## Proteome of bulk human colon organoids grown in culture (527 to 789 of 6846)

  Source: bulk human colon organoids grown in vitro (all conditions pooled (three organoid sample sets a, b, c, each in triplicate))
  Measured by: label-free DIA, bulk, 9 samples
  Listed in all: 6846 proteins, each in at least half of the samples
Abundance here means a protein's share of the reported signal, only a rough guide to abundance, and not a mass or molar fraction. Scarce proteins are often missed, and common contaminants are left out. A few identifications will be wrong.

527. HYOU1 (Hypoxia up-regulated protein 1)  0.023%
528. U2AF1 (Splicing factor U2AF 35 kDa subunit)  0.023%
529. PA2G4 (Proliferation-associated protein 2G4)  0.023%
530. LIN7C (Protein lin-7 homolog C)  0.023%
531. CCT6A (T-complex protein 1 subunit zeta)  0.023%
532. LRRC59 (Leucine-rich repeat-containing protein 59)  0.023%
533. GORASP2 (Golgi reassembly-stacking protein 2)  0.023%
534. NAP1L1 (Nucleosome assembly protein 1-like 1)  0.023%
535. PSMA7 (Proteasome subunit alpha type-7)  0.023%
536. NENF (Neudesin)  0.023%
537. AK3 (GTP:AMP phosphotransferase AK3, mitochondrial)  0.023%
538. CCT3 (T-complex protein 1 subunit gamma)  0.022%
539. NPTN (Neuroplastin)  0.022%
540. PIN1 (Peptidyl-prolyl cis-trans isomerase NIMA-interacting 1)  0.022%
541. RPL10A (Large ribosomal subunit protein uL1)  0.022%
542. PRSS8 (Prostasin)  0.022%
543. TFG (Protein TFG)  0.022%
544. FABP2 (Fatty acid-binding protein, intestinal)  0.022%
545. AZGP1 (Zinc-alpha-2-glycoprotein)  0.022%
546. GLRX5 (Glutaredoxin-related protein 5, mitochondrial)  0.022%
547. CCT4 (T-complex protein 1 subunit delta)  0.022%
548. VTA1 (Vacuolar protein sorting-associated protein VTA1 homolog)  0.022%
549. TIMM8A (Mitochondrial import inner membrane translocase subunit Tim8 A)  0.022%
550. COMT (Catechol O-methyltransferase)  0.022%
551. RPL15 (Large ribosomal subunit protein eL15)  0.022%
552. CHMP5 (Charged multivesicular body protein 5)  0.022%
553. RAB1A (Ras-related protein Rab-1A)  0.022%
554. PAICS (Bifunctional phosphoribosylaminoimidazole carboxylase/phosphoribosylaminoimidazole succinocarboxamide synthetase)  0.022%
555. LZIC (Protein LZIC)  0.022%
556. PCMT1 (Protein-L-isoaspartate(D-aspartate) O-methyltransferase)  0.021%
557. CIAPIN1 (Anamorsin)  0.021%
558. TOMM20 (Mitochondrial import receptor subunit TOM20 homolog)  0.021%
559. RPS14 (Small ribosomal subunit protein uS11)  0.021%
560. DYNLRB1 (Dynein light chain roadblock-type 1)  0.021%
561. KPNB1 (Importin subunit beta-1)  0.021%
562. FAM136A (Protein FAM136A)  0.021%
563. BRD10 (Uncharacterized bromodomain-containing protein 10)  0.021%
564. PFDN1 (Prefoldin subunit 1)  0.021%
565. HNRNPH3 (Heterogeneous nuclear ribonucleoprotein H3)  0.021%
566. SERPINB5 (Serpin B5)  0.021%
567. ANXA1 (Annexin A1)  0.021%
568. TCP1 (T-complex protein 1 subunit alpha)  0.02%
569. CBX3 (Chromobox protein homolog 3)  0.02%
570. PSMC3 (26S proteasome regulatory subunit 6A)  0.02%
571. ASB15 (Ankyrin repeat and SOCS box protein 15)  0.02%
572. CHCHD4 (Mitochondrial intermembrane space import and assembly protein 40)  0.02%
573. HINT2 (Adenosine 5'-monophosphoramidase HINT2)  0.02%
574. GSR (Glutathione reductase, mitochondrial)  0.02%
575. HMGCS2 (Hydroxymethylglutaryl-CoA synthase, mitochondrial)  0.02%
576. FGFBP1 (Fibroblast growth factor-binding protein 1)  0.02%
577. CBR1 (Carbonyl reductase [NADPH] 1)  0.02%
578. PSMB6 (Proteasome subunit beta type-6)  0.02%
579. ARPC2 (Actin-related protein 2/3 complex subunit 2)  0.02%
580. PRAP1 (Proline-rich acidic protein 1)  0.02%
581. RPL26 (Large ribosomal subunit protein uL24)  0.02%
582. YWHAH (14-3-3 protein eta)  0.02%
583. TPR (Nucleoprotein TPR)  0.02%
584. PSMD4 (26S proteasome non-ATPase regulatory subunit 4)  0.02%
585. DPYSL2 (Dihydropyrimidinase-related protein 2)  0.02%
586. MYL1 (Myosin light chain 1/3, skeletal muscle isoform)  0.02%
587. RPL19 (Large ribosomal subunit protein eL19)  0.02%
588. NDUFS4 (NADH dehydrogenase [ubiquinone] iron-sulfur protein 4, mitochondrial)  0.02%
589. RPS4X (Small ribosomal subunit protein eS4, X isoform)  0.02%
590. HNRNPH1 (Heterogeneous nuclear ribonucleoprotein H)  0.02%
591. NSFL1C (NSFL1 cofactor p47)  0.02%
592. CHCHD3 (MICOS complex subunit MIC19)  0.02%
593. SNU13 (NHP2-like protein 1)  0.019%
594. ACAA2 (3-ketoacyl-CoA thiolase, mitochondrial)  0.019%
595. HNRNPU (Heterogeneous nuclear ribonucleoprotein U)  0.019%
596. HSP90AB2P (Putative heat shock protein HSP 90-beta 2)  0.019%
597. ITLN1 (Intelectin-1)  0.019%
598. CTNNB1 (Catenin beta-1)  0.019%
599. CHP1 (Calcineurin B homologous protein 1)  0.019%
600. SNAP23 (Synaptosomal-associated protein 23)  0.019%
601. COPA (Coatomer subunit alpha)  0.019%
602. DMBT1 (Scavenger receptor cysteine-rich domain-containing protein DMBT1)  0.019%
603. SDC1 (Syndecan-1)  0.019%
604. DNAJB11 (DnaJ homolog subfamily B member 11)  0.019%
605. SARG (Specifically androgen-regulated gene protein)  0.019%
606. NUCB2 (Nucleobindin-2)  0.019%
607. CYCS (Cytochrome c)  0.019%
608. CAPZA2 (F-actin-capping protein subunit alpha-2)  0.019%
609. FH (Fumarate hydratase, mitochondrial)  0.019%
610. PTRHD1 (Putative peptidyl-tRNA hydrolase PTRHD1)  0.019%
611. PPP1R12A (Protein phosphatase 1 regulatory subunit 12A)  0.019%
612. ACTR3 (Actin-related protein 3)  0.019%
613. OTUB1 (Ubiquitin thioesterase OTUB1)  0.019%
614. SNCG (Gamma-synuclein)  0.019%
615. SPINT1 (Kunitz-type protease inhibitor 1)  0.019%
616. DDX17 (Probable ATP-dependent RNA helicase DDX17)  0.019%
617. PDLIM5 (PDZ and LIM domain protein 5)  0.019%
618. PDCD5 (Programmed cell death protein 5)  0.019%
619. RPS9 (Small ribosomal subunit protein uS4)  0.019%
620. COX6C (Cytochrome c oxidase subunit 6C)  0.019%
621. DENR (Density-regulated protein)  0.019%
622. PTBP1 (Polypyrimidine tract-binding protein 1)  0.019%
623. RPS11 (Small ribosomal subunit protein uS17)  0.019%
624. PRDX4 (Peroxiredoxin-4)  0.019%
625. VAPA (Vesicle-associated membrane protein-associated protein A)  0.019%
626. GLRX3 (Glutaredoxin-3)  0.019%
627. EPS8L2 (Epidermal growth factor receptor kinase substrate 8-like protein 2)  0.018%
628. RPL24 (Large ribosomal subunit protein eL24)  0.018%
629. RPS15A (Small ribosomal subunit protein uS8)  0.018%
630. TNIP2 (TNFAIP3-interacting protein 2)  0.018%
631. SLIRP (SRA stem-loop-interacting RNA-binding protein, mitochondrial)  0.018%
632. DYNLL2 (Dynein light chain 2, cytoplasmic)  0.018%
633. PTGR1 (Prostaglandin reductase 1)  0.018%
634. ANKS4B (Ankyrin repeat and SAM domain-containing protein 4B)  0.018%
635. RAP1B (Ras-related protein Rap-1b)  0.018%
636. CIRBP (Cold-inducible RNA-binding protein)  0.018%
637. IDI1 (Isopentenyl-diphosphate Delta-isomerase 1)  0.018%
638. RBM3 (RNA-binding protein 3)  0.018%
639. PCNA (Proliferating cell nuclear antigen)  0.018%
640. ITGA3 (Integrin alpha-3)  0.018%
641. SAFB (Scaffold attachment factor B1)  0.018%
642. EEA1 (Early endosome antigen 1)  0.018%
643. BLVRB (Flavin reductase (NADPH))  0.018%
644. FLNA (Filamin-A)  0.018%
645. PCBP1 (Poly(rC)-binding protein 1)  0.018%
646. SLC3A2 (Amino acid transporter heavy chain SLC3A2)  0.018%
647. CNDP2 (Cytosolic non-specific dipeptidase)  0.018%
648. TMPO (Lamina-associated polypeptide 2, isoforms beta/gamma)  0.018%
649. NDUFV3 (NADH dehydrogenase [ubiquinone] flavoprotein 3, mitochondrial)  0.018%
650. RPS13 (Small ribosomal subunit protein uS15)  0.018%
651. RPS26 (Small ribosomal subunit protein eS26)  0.018%
652. MAPK1 (Mitogen-activated protein kinase 1)  0.018%
653. ELOB (Elongin-B)  0.018%
654. DBNL (Drebrin-like protein)  0.018%
655. DNAJC8 (DnaJ homolog subfamily C member 8)  0.018%
656. CACYBP (Calcyclin-binding protein)  0.018%
657. NDUFA8 (NADH dehydrogenase [ubiquinone] 1 alpha subcomplex subunit 8)  0.018%
658. EIF4EBP1 (Eukaryotic translation initiation factor 4E-binding protein 1)  0.018%
659. CKAP4 (Cytoskeleton-associated protein 4)  0.018%
660. CDHR2 (Cadherin-related family member 2)  0.018%
661. ADI1 (Acireductone dioxygenase)  0.018%
662. HNRNPM (Heterogeneous nuclear ribonucleoprotein M)  0.018%
663. PPP3CA (Protein phosphatase 3 catalytic subunit alpha)  0.018%
664. CAPS (Calcyphosin)  0.018%
665. COX7C (Cytochrome c oxidase subunit 7C, mitochondrial)  0.017%
666. SULT1B1 (Sulfotransferase 1B1)  0.017%
667. PHPT1 (14 kDa phosphohistidine phosphatase)  0.017%
668. PPP1R2 (Protein phosphatase inhibitor 2)  0.017%
669. DIABLO (Diablo IAP-binding mitochondrial protein)  0.017%
670. BCL2L15 (Bcl-2-like protein 15)  0.017%
671. DSP (Desmoplakin)  0.017%
672. KTN1 (Kinectin)  0.017%
673. RPL7A (Large ribosomal subunit protein eL8)  0.017%
674. PCK1 (Phosphoenolpyruvate carboxykinase, cytosolic [GTP])  0.017%
675. GRB2 (Growth factor receptor-bound protein 2)  0.017%
676. LRRFIP2 (Leucine-rich repeat flightless-interacting protein 2)  0.017%
677. CORO1B (Coronin-1B)  0.017%
678. RPL23 (Large ribosomal subunit protein uL14)  0.017%
679. ENY2 (Transcription and mRNA export factor ENY2)  0.017%
680. NFIL3 (Nuclear factor interleukin-3-regulated protein)  0.017%
681. MTDH (Protein LYRIC)  0.017%
682. FHL2 (Four and a half LIM domains protein 2)  0.017%
683. EIF4E (Eukaryotic translation initiation factor 4E)  0.017%
684. RPS7 (Small ribosomal subunit protein eS7)  0.017%
685. ETFB (Electron transfer flavoprotein subunit beta)  0.017%
686. S100A13 (Protein S100-A13)  0.017%
687. CMC2 (COX assembly mitochondrial protein 2 homolog)  0.017%
688. NUDC (Nuclear migration protein nudC)  0.017%
689. PPP3R1 (Calcineurin subunit B type 1)  0.017%
690. HMGN1 (Non-histone chromosomal protein HMG-14)  0.017%
691. HMGB3 (High mobility group protein B3)  0.017%
692. CHMP4A (Charged multivesicular body protein 4a)  0.017%
693. BIN1 (Myc box-dependent-interacting protein 1)  0.017%
694. ACIN1 (Apoptotic chromatin condensation inducer in the nucleus)  0.017%
695. PSMB1 (Proteasome subunit beta type-1)  0.017%
696. SULT1A3/SULT1A4 (Sulfotransferase 1A3)  0.017%
697. GOLGB1 (Golgin subfamily B member 1)  0.017%
698. FAT3 (Protocadherin Fat 3)  0.017%
699. PPP2CA (Serine/threonine-protein phosphatase 2A catalytic subunit alpha isoform)  0.017%
700. FAM114A1 (Protein NOXP20)  0.017%
701. SRSF11 (Serine/arginine-rich splicing factor 11)  0.017%
702. ANP32B (Acidic leucine-rich nuclear phosphoprotein 32 family member B)  0.017%
703. C11orf54 (Ester hydrolase C11orf54)  0.017%
704. CTNNA1 (Catenin alpha-1)  0.017%
705. LAP3 (Cytosol aminopeptidase)  0.017%
706. AHCYL1 (S-adenosylhomocysteine hydrolase-like protein 1)  0.017%
707. CD44 (CD44 antigen)  0.017%
708. PABPC1 (Polyadenylate-binding protein 1)  0.017%
709. H2AX (Histone H2AX)  0.017%
710. RAD23A (UV excision repair protein RAD23 homolog A)  0.017%
711. HEBP1 (Heme-binding protein 1)  0.016%
712. CST3 (Cystatin-C)  0.016%
713. TMED9 (Transmembrane emp24 domain-containing protein 9)  0.016%
714. NAMPT (Nicotinamide phosphoribosyltransferase)  0.016%
715. CRKL (Crk-like protein)  0.016%
716. COL6A1 (Collagen alpha-1(VI) chain)  0.016%
717. COTL1 (Coactosin-like protein)  0.016%
718. EIF3G (Eukaryotic translation initiation factor 3 subunit G)  0.016%
719. CMBL (Carboxymethylenebutenolidase homolog)  0.016%
720. IL18 (Interleukin-18)  0.016%
721. UBAP2L (Ubiquitin-associated protein 2-like)  0.016%
722. APC2 (Adenomatous polyposis coli protein 2)  0.016%
723. ITGB4 (Integrin beta-4)  0.016%
724. MIX23 (Protein MIX23)  0.016%
725. BCAP31 (B-cell receptor-associated protein 31)  0.016%
726. JUP (Junction plakoglobin)  0.016%
727. ASAH1 (Acid ceramidase)  0.016%
728. NONO (Non-POU domain-containing octamer-binding protein)  0.016%
729. DNAJA2 (DnaJ homolog subfamily A member 2)  0.016%
730. PPM1G (Protein phosphatase 1G)  0.016%
731. PDCD4 (Programmed cell death protein 4)  0.016%
732. PAFAH1B3 (Platelet-activating factor acetylhydrolase IB subunit alpha1)  0.016%
733. ANXA11 (Annexin A11)  0.016%
734. UBA1 (Ubiquitin-like modifier-activating enzyme 1)  0.016%
735. RPL35A (Large ribosomal subunit protein eL33)  0.016%
736. APEH (Acylamino-acid-releasing enzyme)  0.016%
737. PAK2 (Serine/threonine-protein kinase PAK 2)  0.016%
738. PFDN5 (Prefoldin subunit 5)  0.016%
739. CAPN1 (Calpain-1 catalytic subunit)  0.016%
740. TACC2 (Transforming acidic coiled-coil-containing protein 2)  0.016%
741. DDX39B (Spliceosome RNA helicase DDX39B)  0.016%
742. CREB1 (Cyclic AMP-responsive element-binding protein 1)  0.016%
743. PSME2 (Proteasome activator complex subunit 2)  0.016%
744. RPL18 (Large ribosomal subunit protein eL18)  0.016%
745. GSS (Glutathione synthetase)  0.016%
746. STOML2 (Stomatin-like protein 2, mitochondrial)  0.015%
747. TIMM13 (Mitochondrial import inner membrane translocase subunit Tim13)  0.015%
748. CIB1 (Calcium and integrin-binding protein 1)  0.015%
749. PAK1 (Serine/threonine-protein kinase PAK 1)  0.015%
750. NDUFAF2 (NADH dehydrogenase [ubiquinone] 1 alpha subcomplex assembly factor 2)  0.015%
751. UNC80 (Protein unc-80 homolog)  0.015%
752. ATIC (Bifunctional purine biosynthesis protein ATIC)  0.015%
753. EPB41L2 (Band 4.1-like protein 2)  0.015%
754. SLC25A24 (Mitochondrial adenyl nucleotide antiporter SLC25A24)  0.015%
755. MPST (3-mercaptopyruvate sulfurtransferase)  0.015%
756. ASS1 (Argininosuccinate synthase)  0.015%
757. PPP2R1A (Serine/threonine-protein phosphatase 2A 65 kDa regulatory subunit A alpha isoform)  0.015%
758. RPS16 (Small ribosomal subunit protein uS9)  0.015%
759. GLRX (Glutaredoxin-1)  0.015%
760. SUMO1 (Small ubiquitin-related modifier 1)  0.015%
761. SCARB2 (Lysosome membrane protein 2)  0.015%
762. CDHR5 (Cadherin-related family member 5)  0.015%
763. TXNL1 (Thioredoxin-like protein 1)  0.015%
764. CCT7 (T-complex protein 1 subunit eta)  0.015%
765. CLTC (Clathrin heavy chain 1)  0.015%
766. PGM1 (Phosphoglucomutase-1)  0.015%
767. XRCC5 (X-ray repair cross-complementing protein 5)  0.015%
768. ZNF207 (BUB3-interacting and GLEBS motif-containing protein ZNF207)  0.015%
769. MRPL54 (Large ribosomal subunit protein mL54)  0.015%
770. SNX3 (Sorting nexin-3)  0.015%
771. NUP62 (Nuclear pore glycoprotein p62)  0.015%
772. PSMB7 (Proteasome subunit beta type-7)  0.015%
773. ELOC (Elongin-C)  0.015%
774. RPL35 (Large ribosomal subunit protein uL29)  0.015%
775. PNP (Purine nucleoside phosphorylase)  0.015%
776. POLR1D (DNA-directed RNA polymerases I and III subunit RPAC2)  0.015%
777. ANXA4 (Annexin A4)  0.015%
778. HNRNPR (Heterogeneous nuclear ribonucleoprotein R)  0.015%
779. PFKP (ATP-dependent 6-phosphofructokinase, platelet type)  0.015%
780. CCS (Copper chaperone for superoxide dismutase)  0.015%
781. BCL2L2 (Bcl-2-like protein 2)  0.014%
782. IFT122 (Intraflagellar transport protein 122 homolog)  0.014%
783. RPL27 (Large ribosomal subunit protein eL27)  0.014%
784. MRPL49 (Large ribosomal subunit protein mL49)  0.014%
785. H1-3 (Histone H1.3)  0.014%
786. LSR (Lipolysis-stimulated lipoprotein receptor)  0.014%
787. GOLM1 (Golgi membrane protein 1)  0.014%
788. CCDC124 (Coiled-coil domain-containing protein 124)  0.014%
789. ECHS1 (Enoyl-CoA hydratase, mitochondrial)  0.014%